DNA–protein crosslinks in wild-type human RPE1 cells 6 h after formaldehyde versus immediately after

Wild-type hTERT-RPE1 cells (TP53-null) were serum-starved and given a pulse of 1.75 mM formaldehyde, which covalently crosslinks proteins to DNA. Cells were harvested straight away or after 6 hours of recovery in drug-free medium. DNA-attached proteins were purified by PxP, in which cells are lysed inside agarose plugs and free proteins are electro-eluted away. Proteins that become less abundant over the recovery period are candidates for crosslinks that cells resolve.

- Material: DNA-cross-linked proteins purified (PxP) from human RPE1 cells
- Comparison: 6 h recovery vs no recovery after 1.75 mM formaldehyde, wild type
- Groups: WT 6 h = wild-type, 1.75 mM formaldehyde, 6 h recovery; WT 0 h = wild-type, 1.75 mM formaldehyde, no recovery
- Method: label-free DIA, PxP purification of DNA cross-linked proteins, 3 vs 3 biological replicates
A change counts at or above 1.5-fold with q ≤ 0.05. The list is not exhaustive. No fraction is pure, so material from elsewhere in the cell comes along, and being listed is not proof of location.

Of 2001 proteins compared, 5 were higher and 124 lower in “WT 6 h” than in “WT 0 h”.

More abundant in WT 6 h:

| Gene | Factor | Consistent replicates | q |
| --- | --- | --- | --- |
| BANF1 | 18x | 3/3 | 0.002 |
| TAGLN2 | 2.7x | 3/3 | 0.02 |
| CTSH | 2.1x | 3/3 | 0.02 |
| PYGB | 1.9x | 3/3 | 0.04 |
| UBE2L5/UBE2L3 | 1.9x | 3/3 | 0.03 |

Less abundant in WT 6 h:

| Gene | Factor | Consistent replicates | q |
| --- | --- | --- | --- |
| TOP1 | 12x | 3/3 | 0.002 |
| DHX9 | 8.3x | 3/3 | 0.002 |
| HNRNPM | 7.8x | 3/3 | 0.002 |
| HNRNPCL3/HNRNPCL1/HNRNPCL4 | 7.4x | 3/3 | 0.002 |
| DDX27 | 7.4x | 2/2 | 0.005 |
| REXO4 | 7.3x | 3/3 | 0.002 |
| HNRNPA0 | 7x | 3/3 | 0.002 |
| HNRNPU | 6.8x | 3/3 | 0.002 |
| HNRNPR | 6.8x | 3/3 | 0.002 |
| HNRNPC | 6.7x | 3/3 | 0.002 |
| EBNA1BP2 | 6.6x | 3/3 | 0.002 |
| CELF1 | 6.3x | 2/2 | 0.004 |
| GRSF1 | 6.3x | 2/2 | 0.002 |
| RBM28 | 6.3x | 3/3 | 0.002 |
| RALY | 6.2x | 3/3 | 0.002 |
| CEBPZ | 6.1x | 3/3 | 0.002 |
| ILF2 | 6x | 3/3 | 0.003 |
| POLR2B | 5.9x | 3/3 | 0.006 |
| CEP152 | 5.6x | 3/3 | 0.002 |
| DDX21 | 5.5x | 3/3 | 0.002 |
| UTP14A | 5.3x | 2/2 | 0.004 |
| ILF3 | 5.3x | 3/3 | 0.003 |
| AKAP8L | 5.1x | 2/2 | 0.006 |
| WDR36 | 4.9x | 3/3 | 0.002 |
| HNRNPA3 | 4.8x | 3/3 | 0.003 |
| DDX50 | 4.6x | 3/3 | 0.005 |
| HNRNPA1 | 4.6x | 3/3 | 0.006 |
| BMS1 | 4.6x | 3/3 | 0.002 |
| HNRNPD | 4.5x | 3/3 | 0.009 |
| MPHOSPH10 | 4.5x | 2/2 | 0.02 |
| PTBP1 | 4.4x | 3/3 | 0.004 |
| DCAF13 | 4.4x | 2/2 | 0.007 |
| KRR1 | 4.4x | 2/2 | 0.005 |
| HNRNPL | 4.3x | 3/3 | 0.004 |
| RRS1 | 4.3x | 3/3 | 0.003 |
| DDX24 | 4.2x | 3/3 | 0.003 |
| NOC3L | 4.2x | 2/2 | 0.006 |
| RSL1D1 | 4.1x | 3/3 | 0.003 |
| QKI | 4.1x | 3/3 | 0.04 |
| RANBP2 | 4.1x | 3/3 | 0.004 |
| PPAN | 4.1x | 2/2 | 0.006 |
| DDX54 | 4.1x | 3/3 | 0.003 |
| SYNCRIP | 4.1x | 3/3 | 0.004 |
| NOP14 | 4.1x | 2/2 | 0.005 |
| ZNF462 | 4x | 3/3 | 0.008 |
| FTSJ3 | 3.9x | 3/3 | 0.009 |
| HNRNPA2B1 | 3.9x | 3/3 | 0.03 |
| DHX30 | 3.8x | 3/3 | 0.005 |
| DDX5 | 3.7x | 3/3 | 0.005 |
| WDR3 | 3.7x | 3/3 | 0.003 |
| RPL7L1 | 3.6x | 2/2 | 0.03 |
| RBM14 | 3.6x | 3/3 | 0.006 |
| GNL3 | 3.6x | 3/3 | 0.005 |
| PCM1 | 3.6x | 3/3 | 0.005 |
| RBMX | 3.5x | 3/3 | 0.004 |
| ZFR | 3.5x | 3/3 | 0.006 |
| RRP1 | 3.5x | 3/3 | 0.005 |
| MYEF2 | 3.3x | 3/3 | 0.005 |
| NIFK | 3.3x | 3/3 | 0.05 |
| PDCD11 | 3.3x | 3/3 | 0.004 |
| BYSL | 3.3x | 2/2 | 0.05 |
| BRIX1 | 3.3x | 3/3 | 0.006 |
| ZBTB38 | 3.2x | 3/3 | 0.02 |
| DDX18 | 3.2x | 3/3 | 0.006 |
| HNRNPDL | 3.1x | 3/3 | 0.009 |
| CHLSN | 3.1x | 3/3 | 0.03 |
| POLR2A | 3.1x | 3/3 | 0.005 |
| DDX17 | 3.1x | 3/3 | 0.01 |
| SDAD1 | 3x | 2/2 | 0.04 |
| HNRNPK | 3x | 3/3 | 0.01 |
| KHDRBS1 | 2.9x | 3/3 | 0.02 |
| FBL | 2.9x | 3/3 | 0.007 |
| POLDIP3 | 2.9x | 3/3 | 0.007 |
| EIF1AY/EIF1AX | 2.9x | 3/3 | 0.01 |
| ALYREF | 2.9x | 3/3 | 0.02 |
| RRP12 | 2.8x | 3/3 | 0.009 |
| RPL7 | 2.8x | 3/3 | 0.03 |
| MATR3 | 2.8x | 3/3 | 0.007 |
| NOL8 | 2.8x | 2/2 | 0.05 |
| NONO | 2.8x | 3/3 | 0.02 |
| SURF6 | 2.8x | 2/2 | 0.04 |
| ZC3H7B | 2.7x | 3/3 | 0.005 |
| RBM12 | 2.7x | 3/3 | 0.01 |
| DDX56 | 2.7x | 3/3 | 0.02 |
| ELAVL1 | 2.6x | 3/3 | 0.03 |
| PCNT | 2.5x | 3/3 | 0.01 |
| TIAL1 | 2.5x | 3/3 | 0.02 |
| MYBBP1A | 2.5x | 3/3 | 0.02 |
| RRP1B | 2.5x | 3/3 | 0.03 |
| NOP58 | 2.5x | 3/3 | 0.01 |
| NOP2 | 2.5x | 3/3 | 0.01 |
| LRPPRC | 2.5x | 3/3 | 0.02 |
| NSUN2 | 2.5x | 3/3 | 0.02 |
| UTP20 | 2.5x | 3/3 | 0.02 |
| NAT10 | 2.5x | 3/3 | 0.02 |
| SFPQ | 2.5x | 3/3 | 0.02 |
| DNTTIP2 | 2.4x | 3/3 | 0.02 |
| SUPT5H | 2.4x | 3/3 | 0.02 |
| RPL23A | 2.4x | 3/3 | 0.03 |
| RPA1 | 2.4x | 3/3 | 0.03 |
| XRN2 | 2.4x | 3/3 | 0.02 |
| RPL6 | 2.4x | 3/3 | 0.03 |
| IGF2BP3 | 2.3x | 3/3 | 0.02 |
| PES1 | 2.2x | 3/3 | 0.04 |
| GNL2 | 2.2x | 3/3 | 0.05 |
| SF3B1 | 2.1x | 3/3 | 0.04 |
| RNMT | 2x | 3/3 | 0.03 |
| MBNL1 | 2x | 3/3 | 0.04 |
| HNRNPLL | 2x | 3/3 | 0.03 |
| AKAP8 | 2x | 3/3 | 0.03 |
| CEP250 | 1.9x | 3/3 | 0.03 |

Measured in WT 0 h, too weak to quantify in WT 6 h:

| Gene | Replicates detected |
| --- | --- |
| CEP192 | 3/3 |
| WDR46 | 3/3 |
| RNF13 | 3/3 |
| UTP18 | 3/3 |
| ZC3H7A | 3/3 |
| FYTTD1 | 3/3 |
| MPG | 3/3 |
| NGDN | 3/3 |
| RPF2 | 3/3 |
| DDX10 | 3/3 |
| CMSS1 | 3/3 |
| ZNF326 | 3/3 |
| DHX37 | 3/3 |

The proteins that drop most are RNA-binding and nucleolar proteins: hnRNPs, DHX9, ILF2/ILF3, ribosome-biogenesis factors such as BMS1, WDR36 and UTP14A, and topoisomerase 1. RNA polymerase II subunit RPB2 is also lower. BANF1, a DNA-bridging nuclear envelope protein, is the main exception and is about 18-fold higher after recovery.